Title: Atp6v0a2 V-type proton ATPase subunit a, Rattus norvegicus

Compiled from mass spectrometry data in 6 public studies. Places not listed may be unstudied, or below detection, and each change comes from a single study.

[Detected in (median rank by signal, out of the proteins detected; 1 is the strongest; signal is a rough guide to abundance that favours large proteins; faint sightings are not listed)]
prostate | rank 1800 of 3900 (1 study)
submandibular gland | rank 2100 of 4700 (1 study)
INS-1E cells | rank 3200 of 10000 (1 study)
bone marrow mesenchymal stromal cells | rank 3600 of 7300 (1 study)
neurointermediate lobe of pituitary | rank 3600 of 7000 (1 study)

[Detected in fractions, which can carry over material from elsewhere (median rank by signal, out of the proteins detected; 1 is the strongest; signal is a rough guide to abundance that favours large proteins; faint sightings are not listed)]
L6 myoblasts, membranes | rank 660 of 6200 (1 study)
INS-1E cells, nucleus | rank 1800 of 9300 (1 study)
INS-1E cells, membranes | rank 2300 of 9300 (1 study)

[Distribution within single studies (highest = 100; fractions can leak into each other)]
fractions of INS-1E cells: nucleus 100, membranes 48, whole 33, cytoplasm 5

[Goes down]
membrane-enriched fraction of rat L6 myoblast cell line differentiated into myotubes; 7-day myotubes vs undifferentiated myoblasts: 1.7x (n=3)

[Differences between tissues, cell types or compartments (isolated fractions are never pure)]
Rattus norvegicus INS-1E cells; cytoplasm vs total lysate: 9.1x lower (n=3)
Rattus norvegicus INS-1E cells; nucleus vs total lysate: 2.7x higher (n=3)